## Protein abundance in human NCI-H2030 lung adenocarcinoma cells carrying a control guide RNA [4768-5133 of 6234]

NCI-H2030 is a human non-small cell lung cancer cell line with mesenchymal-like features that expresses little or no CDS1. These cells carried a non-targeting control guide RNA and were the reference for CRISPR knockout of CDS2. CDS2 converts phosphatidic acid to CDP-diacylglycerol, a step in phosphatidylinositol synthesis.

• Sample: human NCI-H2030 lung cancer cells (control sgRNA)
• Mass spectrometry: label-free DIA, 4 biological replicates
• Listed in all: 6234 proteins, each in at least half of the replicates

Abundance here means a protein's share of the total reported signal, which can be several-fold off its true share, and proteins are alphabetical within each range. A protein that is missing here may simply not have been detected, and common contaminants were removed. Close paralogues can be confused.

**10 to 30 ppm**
• ACBD4 Acyl-CoA-binding domain-containing protein 4
• ACYP2 Acylphosphatase-2
• ADAM22 Disintegrin and metalloproteinase domain-containing protein 22
• ADO 2-aminoethanethiol dioxygenase
• AGFG2 Arf-GAP domain and FG repeat-containing protein 2
• AGRN Agrin
• AKR1C3 Aldo-keto reductase family 1 member C3
• ALG11 GDP-Man:Man(3)GlcNAc(2)-PP-Dol alpha-1,2-mannosyltransferase
• ALG6 Dolichyl pyrophosphate Man9GlcNAc2 alpha-1,3-glucosyltransferase
• ALMS1 Centrosome-associated protein ALMS1
• ANAPC2 Anaphase-promoting complex subunit 2
• ANKLE2 Ankyrin repeat and LEM domain-containing protein 2
• ANKRD13A Ankyrin repeat domain-containing protein 13A
• AP4M1 AP-4 complex subunit mu-1
• AP4S1 AP-4 complex subunit sigma-1
• APAF1 Apoptotic protease-activating factor 1
• ARB2A Cotranscriptional regulator ARB2A
• ARHGAP27 Rho GTPase-activating protein 27
• ARID1B AT-rich interactive domain-containing protein 1B
• ARMC9 LisH domain-containing protein ARMC9
• ATG4B Cysteine protease ATG4B
• ATP6AP2 Renin receptor
• ATPAF1 ATP synthase mitochondrial F1 complex assembly factor 1
• AVEN Cell death regulator Aven
• BCR Breakpoint cluster region protein
• BLOC1S4 Biogenesis of lysosome-related organelles complex 1 subunit 4
• C1orf174 UPF0688 protein C1orf174
• C2CD2 C2 domain-containing protein 2
• C6orf120 UPF0669 protein C6orf120
• CBR4 3-oxoacyl-[acyl-carrier-protein] reductase
• CCPG1 Cell cycle progression protein 1
• CD99L2 CD99 antigen-like protein 2
• CDC37L1 Hsp90 co-chaperone Cdc37-like 1
• CDCA8 Borealin
• CENPB Major centromere autoantigen B
• CEP43 Centrosomal protein 43
• CEP76 Centrosomal protein of 76 kDa
• CERT1 Ceramide transfer protein
• CFAP418 Cilia- and flagella-associated protein 418
• CHD1 Chromodomain-helicase-DNA-binding protein 1
• CNNM2 Metal transporter CNNM2
• CNRIP1 CB1 cannabinoid receptor-interacting protein 1
• COMMD9 COMM domain-containing protein 9
• COX14 Cytochrome c oxidase assembly protein COX14
• CSNK1G1 Casein kinase I isoform gamma-1
• CWC25 Pre-mRNA-splicing factor CWC25 homolog
• CWF19L2 CWF19-like protein 2
• CXXC1 CXXC-type zinc finger protein 1
• DDX31 ATP-dependent DNA helicase DDX31
• DDX55 ATP-dependent RNA helicase DDX55
• DHFR Dihydrofolate reductase
• DNAJB2 DnaJ homolog subfamily B member 2
• DNAJC16 DnaJ homolog subfamily C member 16
• DPYD Dihydropyrimidine dehydrogenase [NADP(+)]
• DSP Desmoplakin
• EEF1AKMT2 EEF1A lysine methyltransferase 2
• EEF1AKMT4 EEF1A lysine methyltransferase 4
• FBXO27 F-box only protein 27
• FIG4 Polyphosphoinositide phosphatase
• FUT11 GDP-fucose protein O-fucosyltransferase 4
• FXN Frataxin, mitochondrial
• FZD2 Frizzled-2
• GALNT14 Polypeptide N-acetylgalactosaminyltransferase 14
• GFOD2 Glucose-fructose oxidoreductase domain-containing protein 2
• GLIPR2 Golgi-associated plant pathogenesis-related protein 1
• GLMP Glycosylated lysosomal membrane protein
• GNB1L Guanine nucleotide-binding protein subunit beta-like protein 1
• GPR107 Protein GPR107
• GPR89A/GPR89B Golgi pH regulator A
• GSE1 Genetic suppressor element 1
• GTF2H3 General transcription factor IIH subunit 3
• HDAC3 Histone deacetylase 3
• HELLS Lymphoid-specific helicase
• IBA57 Iron-sulfur cluster assembly factor IBA57, mitochondrial
• IBTK Inhibitor of Bruton tyrosine kinase
• IFT122 Intraflagellar transport protein 122 homolog
• IFT25 Intraflagellar transport protein 25 homolog
• IMPDH1 Inosine-5'-monophosphate dehydrogenase 1
• INPP4A Inositol polyphosphate-4-phosphatase type I A
• INPP5K Inositol polyphosphate 5-phosphatase K
• ISCA1 Iron-sulfur cluster assembly 1 homolog, mitochondrial
• ITK Tyrosine-protein kinase ITK/TSK
• JADE2 E3 ubiquitin-protein ligase Jade-2
• JUP Junction plakoglobin
• KAT8 Histone acetyltransferase KAT8
• KCNAB2 Voltage-gated potassium channel subunit beta-2
• KHDC4 KH homology domain-containing protein 4
• LENG1 Leukocyte receptor cluster member 1
• LIMD2 LIM domain-containing protein 2
• LRIG1 Leucine-rich repeats and immunoglobulin-like domains protein 1
• LRRK1 Leucine-rich repeat serine/threonine-protein kinase 1
• MALRD1 MAM and LDL-receptor class A domain-containing protein 1
• MAN1B1 Endoplasmic reticulum mannosyl-oligosaccharide 1,2-alpha-mannosidase
• MCM3AP Germinal-center associated nuclear protein
• MED4 Mediator of RNA polymerase II transcription subunit 4
• METTL14 N(6)-adenosine-methyltransferase non-catalytic subunit METTL14
• MOCS3 Adenylyltransferase and sulfurtransferase MOCS3
• MTRR Methionine synthase reductase
• NGLY1 Peptide-N(4)-(N-acetyl-beta-glucosaminyl)asparagine amidase
• NR2F1/NR2F2 COUP transcription factor 1
• NRDE2 Nuclear exosome regulator NRDE2
• NUBPL Iron-sulfur cluster transfer protein NUBPL
• OSGEPL1 tRNA N6-adenosine threonylcarbamoyltransferase, mitochondrial
• PACC1 Proton-activated chloride channel
• PAK1 Serine/threonine-protein kinase PAK 1
• PANK2 Pantothenate kinase 2, mitochondrial
• PDZD11 PDZ domain-containing protein 11
• PHF14 PHD finger protein 14
• POLR3E DNA-directed RNA polymerase III subunit RPC5
• PREPL Prolyl endopeptidase-like
• PXMP2 Peroxisomal membrane protein 2
• R3HDM1 R3H domain-containing protein 1
• RAI1 Retinoic acid-induced protein 1
• RASAL2 Ras GTPase-activating protein nGAP
• RBBP6 E3 ubiquitin-protein ligase RBBP6
• RBM24/RBM38 RNA-binding protein 24
• RBM6 RNA-binding protein 6
• RBPJ Recombining binding protein suppressor of hairless
• RC3H1 Roquin-1
• RHOD Rho-related GTP-binding protein RhoD
• RNF113A E3 ubiquitin-protein ligase RNF113A
• RPP14 Ribonuclease P protein subunit p14
• RPP40 Ribonuclease P protein subunit p40
• SAMD1 Sterile alpha motif domain-containing protein 1
• SHKBP1 SH3KBP1-binding protein 1
• SLC19A1 Reduced folate transporter
• SLC26A10P Putative solute carrier family 26 member 10P
• SLC30A6 Zinc transporter 6
• SLU7 Pre-mRNA-splicing factor SLU7
• SMG6 Telomerase-binding protein EST1A
• SMG8 Nonsense-mediated mRNA decay factor SMG8
• SNX18 Sorting nexin-18
• SOS1 Son of sevenless homolog 1
• SPAG5 Sperm-associated antigen 5
• SPPL2A Signal peptide peptidase-like 2A
• SPRYD7 SPRY domain-containing protein 7
• STBD1 Starch-binding domain-containing protein 1
• STEEP1 STING ER exit protein
• SYF2 Pre-mRNA-splicing factor SYF2
• TBC1D10A TBC1 domain family member 10A
• TBC1D8 TBC1 domain family member 8
• TKTL2 Transketolase-like protein 2
• TMEM147 BOS complex subunit TMEM147
• TMPRSS11D/ARAP2 Transmembrane protease serine 11D
• TRAF2 TNF receptor-associated factor 2
• TRIP4 Activating signal cointegrator 1
• TRUB2 Pseudouridylate synthase TRUB2, mitochondrial
• TTK Dual specificity protein kinase TTK
• TUBGCP6 Gamma-tubulin complex component 6
• TWSG1 Twisted gastrulation protein homolog 1
• TXN2 Thioredoxin, mitochondrial
• USP28 Ubiquitin carboxyl-terminal hydrolase 28
• VHL von Hippel-Lindau disease tumor suppressor
• WARS2 Tryptophan--tRNA ligase, mitochondrial
• WDR76 WD repeat-containing protein 76
• WRAP53 Telomerase Cajal body protein 1
• ZCRB1 Zinc finger CCHC-type and RNA-binding motif-containing protein 1
• ZMYND11 Zinc finger MYND domain-containing protein 11
• ZNF219 Zinc finger protein 219
• ZNF280C Zinc finger protein 280C
• ZNF511 Zinc finger protein 511
• ZNF609 Zinc finger protein 609
• ZNFX1 NFX1-type zinc finger-containing protein 1

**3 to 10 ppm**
• ACOX3 Peroxisomal acyl-coenzyme A oxidase 3
• ACP6 Lysophosphatidic acid phosphatase type 6
• ACTR5 Actin-related protein 5
• ACTR6 Actin-related protein 6
• ADAM15 Disintegrin and metalloproteinase domain-containing protein 15
• ADSS1 Adenylosuccinate synthetase isozyme 1
• AGAP3 Arf-GAP with GTPase, ANK repeat and PH domain-containing protein 3
• AIDA Axin interactor, dorsalization-associated protein
• ALKBH2 DNA oxidative demethylase ALKBH2
• ANKS1B/ANKS1A Ankyrin repeat and sterile alpha motif domain-containing protein 1B
• ANO10 Anoctamin-10
• AP4B1 AP-4 complex subunit beta-1
• APBB1 Amyloid beta precursor protein binding family B member 1
• ARHGAP8 Rho GTPase-activating protein 8
• ATP6V0A2 V-type proton ATPase 116 kDa subunit a 2
• BCL2L12 Bcl-2-like protein 12
• BCL3 B-cell lymphoma 3 protein
• BICD1 Protein bicaudal D homolog 1
• BRD8 Bromodomain-containing protein 8
• C1RL Complement C1r subcomponent-like protein
• C2orf69 Mitochondrial protein C2orf69
• C5orf24 UPF0461 protein C5orf24
• CARD19 Caspase recruitment domain-containing protein 19
• CARMIL2 Capping protein, Arp2/3 and myosin-I linker protein 2
• CCDC186 Coiled-coil domain-containing protein 186
• CCDC91 Coiled-coil domain-containing protein 91
• CD68 Macrosialin
• CDC20 Cell division cycle protein 20 homolog
• CDK5RAP1 Mitochondrial tRNA methylthiotransferase CDK5RAP1
• CDK8/CDK19 Cyclin-dependent kinase 8
• CEP97 Centrosomal protein of 97 kDa
• CGNL1 Cingulin-like protein 1
• CNNM4 Metal transporter CNNM4
• COA1 Cytochrome c oxidase assembly factor 1 homolog
• COG3 Conserved oligomeric Golgi complex subunit 3
• CST3 Cystatin-C
• CTTNBP2NL CTTNBP2 N-terminal-like protein
• CUSTOS Protein CUSTOS
• CYHR1 Cysteine and histidine-rich protein 1
• CYP4F2 Cytochrome P450 4F2
• DCAF5 DDB1- and CUL4-associated factor 5
• DCUN1D3 DCN1-like protein 3
• DGAT1 Diacylglycerol O-acyltransferase 1
• DGKH Diacylglycerol kinase eta
• DNM1 Dynamin-1
• DPH1 2-(3-amino-3-carboxypropyl)histidine synthase subunit 1
• DYNC2I2 Cytoplasmic dynein 2 intermediate chain 2
• EDRF1 Erythroid differentiation-related factor 1
• ELMOD2 ELMO domain-containing protein 2
• ENPP1 Ectonucleotide pyrophosphatase/phosphodiesterase family member 1
• EPHB4 Ephrin type-B receptor 4
• ERCC1 DNA excision repair protein ERCC-1
• ERCC4 DNA repair endonuclease XPF
• ERMP1 Endoplasmic reticulum metallopeptidase 1
• FAM117B Protein FAM117B
• FAM83D Protein FAM83D
• FBXL20 F-box/LRR-repeat protein 20
• FMNL3 Formin-like protein 3
• FMO5 Flavin-containing monooxygenase 5
• FSD1 Fibronectin type III and SPRY domain-containing protein 1
• GABARAP Gamma-aminobutyric acid receptor-associated protein
• GATC Glutamyl-tRNA(Gln) amidotransferase subunit C, mitochondrial
• GATD1 Glutamine amidotransferase-like class 1 domain-containing protein 1
• GGA2 ADP-ribosylation factor-binding protein GGA2
• GGPS1 Geranylgeranyl pyrophosphate synthase
• GIGYF1 GRB10-interacting GYF protein 1
• GLTP Glycolipid transfer protein
• GPALPP1 GPALPP motifs-containing protein 1
• GPR180 Integral membrane protein GPR180
• HAUS4 HAUS augmin-like complex subunit 4
• HDAC8 Histone deacetylase 8
• HEMK2 Methyltransferase HEMK2
• IFNGR1 Interferon gamma receptor 1
• INPP5B Type II inositol 1,4,5-trisphosphate 5-phosphatase
• INTS12 Integrator complex subunit 12
• IP6K1 Inositol hexakisphosphate kinase 1
• IPO13 Importin-13
• IRF2BP2 Interferon regulatory factor 2-binding protein 2
• ITGA1 Integrin alpha-1
• ITPR1 Inositol 1,4,5-trisphosphate-gated calcium channel ITPR1
• KCTD9 BTB/POZ domain-containing protein KCTD9
• KIAA1191 Putative monooxygenase p33MONOX
• KIF13A/KIF13B Kinesin-like protein KIF13A
• KIF14 Kinesin-like protein KIF14
• KIF5A Kinesin heavy chain isoform 5A
• KLHDC3 Kelch domain-containing protein 3
• LAMTOR5 Ragulator complex protein LAMTOR5
• LGALS3BP Galectin-3-binding protein
• LIMK1 LIM domain kinase 1
• LLGL2 LLGL scribble cell polarity complex component 2
• LMBRD2 G-protein coupled receptor-associated protein LMBRD2
• LRRC8C Volume-regulated anion channel subunit LRRC8C
• LYRM1 LYR motif-containing protein 1
• LYSMD1 LysM and putative peptidoglycan-binding domain-containing protein 1
• MCOLN3 Mucolipin-3
• MCUR1 Mitochondrial calcium uniporter regulator 1
• MEAF6 Chromatin modification-related protein MEAF6
• METTL5 rRNA N(6)-adenosine-methyltransferase METTL5
• MGRN1 E3 ubiquitin-protein ligase MGRN1
• Mgu Uroporphyrinogen-III synthase
• MIER1 Mesoderm induction early response protein 1
• MIS12 Protein MIS12 homolog
• MLLT11 Protein AF1q
• MPC2 Mitochondrial pyruvate carrier 2
• MRGBP MRG/MORF4L-binding protein
• MTMR12 Myotubularin-related protein 12
• MTR Methionine synthase
• MUTYH Adenine DNA glycosylase
• MVB12A Multivesicular body subunit 12A
• NCAPD3 Condensin-2 complex subunit D3
• NCBP2AS2 Protein NCBP2AS2
• NCK2 Cytoplasmic protein NCK2
• NEMP1 Nuclear envelope integral membrane protein 1
• NF2 Merlin
• NKIRAS2 NF-kappa-B inhibitor-interacting Ras-like protein 2
• NSRP1 Nuclear speckle splicing regulatory protein 1
• NT5DC2 5'-nucleotidase domain-containing protein 2
• NUB1 NEDD8 ultimate buster 1
• NUDT11 Diphosphoinositol polyphosphate phosphohydrolase 3-beta
• OXSM 3-oxoacyl-[acyl-carrier-protein] synthase, mitochondrial
• PALD1 Paladin
• PATJ InaD-like protein
• PHAF1 Phagosome assembly factor 1
• PHGDH D-3-phosphoglycerate dehydrogenase
• PIGG GPI ethanolamine phosphate transferase 2, catalytic subunit
• PISD Phosphatidylserine decarboxylase proenzyme, mitochondrial
• PKP2 Plakophilin-2
• PLEKHA5 Pleckstrin homology domain-containing family A member 5
• PLEKHG2 Pleckstrin homology domain-containing family G member 2
• PLPP3 Phospholipid phosphatase 3
• PLSCR4 Phospholipid scramblase 4
• PRKCA Protein kinase C alpha type
• PRMT7 Protein arginine N-methyltransferase 7
• PRPF39 Pre-mRNA-processing factor 39
• PSENEN Gamma-secretase subunit PEN-2
• PSMG4 Proteasome assembly chaperone 4
• PTER N-acetyltaurine hydrolase
• RAB11FIP1 Rab11 family-interacting protein 1
• RABGEF1 Rab5 GDP/GTP exchange factor
• RALBP1 RalA-binding protein 1
• RBL2 Retinoblastoma-like protein 2
• RBM15B Putative RNA-binding protein 15B
• RELB Transcription factor RelB
• RICTOR Rapamycin-insensitive companion of mTOR
• RLIM E3 ubiquitin-protein ligase RLIM
• RMND1 Required for meiotic nuclear division protein 1 homolog
• RPUSD3 Mitochondrial mRNA pseudouridine synthase RPUSD3
• RSBN1 Lysine-specific demethylase 9
• RUSC1 AP-4 complex accessory subunit RUSC1
• SAV1 Protein salvador homolog 1
• SCARB1 Scavenger receptor class B member 1
• SEC61A2 Protein transport protein Sec61 subunit alpha isoform 2
• SEMA3C Semaphorin-3C
• SH2D3A SH2 domain-containing protein 3A
• SLC12A2 Solute carrier family 12 member 2
• SLC12A4 Solute carrier family 12 member 4
• SLC25A36 Solute carrier family 25 member 36
• SLC30A5 Proton-coupled zinc antiporter SLC30A5
• SLC35E1 Solute carrier family 35 member E1
• SLC38A1 Sodium-coupled neutral amino acid symporter 1
• SLC38A2 Sodium-coupled neutral amino acid symporter 2
• SLC38A7 Sodium-coupled neutral amino acid transporter 7
• SLC39A10 Zinc transporter ZIP10
• SLC49A4 Solute carrier family 49 member 4
• SMYD2 N-lysine methyltransferase SMYD2
• SNX14 Sorting nexin-14
• SPEN Msx2-interacting protein
• SRGAP2 SLIT-ROBO Rho GTPase-activating protein 2
• STAG1 Cohesin subunit SA-1
• SUZ12 Polycomb protein SUZ12
• TANK TRAF family member-associated NF-kappa-B activator
• TAOK1 Serine/threonine-protein kinase TAO1
• TDRP Testis development-related protein
• TECPR2 Tectonin beta-propeller repeat-containing protein 2
• TGIF1/TGIF2 Homeobox protein TGIF1
• TMEM101 Transmembrane protein 101
• TMEM161A Transmembrane protein 161A
• TOR1B Torsin-1B
• TPK1 Thiamine pyrophosphokinase 1
• TRAFD1 TRAF-type zinc finger domain-containing protein 1
• TRAPPC10 Trafficking protein particle complex subunit 10
• TRAPPC12 Trafficking protein particle complex subunit 12
• TRAPPC13 Trafficking protein particle complex subunit 13
• TTF2 Transcription termination factor 2
• TTI2 TELO2-interacting protein 2
• TUBE1 Tubulin epsilon chain
• TYSND1 Peroxisomal leader peptide-processing protease
• UBAC1 Ubiquitin-associated domain-containing protein 1
• UBE2E2 Ubiquitin-conjugating enzyme E2 E2
• UBE2L6 Ubiquitin/ISG15-conjugating enzyme E2 L6
• USP32 Ubiquitin carboxyl-terminal hydrolase 32
• VPS41 Vacuolar protein sorting-associated protein 41 homolog
• VTI1A Vesicle transport through interaction with t-SNAREs homolog 1A
• WDR25 WD repeat-containing protein 25
• WDR41 WD repeat-containing protein 41
• WDR45B WD repeat domain phosphoinositide-interacting protein 3
• ZBED1 E3 SUMO-protein ligase ZBED1
• ZFAND3 AN1-type zinc finger protein 3
• ZNF24 Zinc finger protein 24
• ZSWIM8 Zinc finger SWIM domain-containing protein 8
• ZWILCH Protein zwilch homolog
• ZYG11B Protein zyg-11 homolog B
• ZZEF1 Zinc finger ZZ-type and EF-hand domain-containing protein 1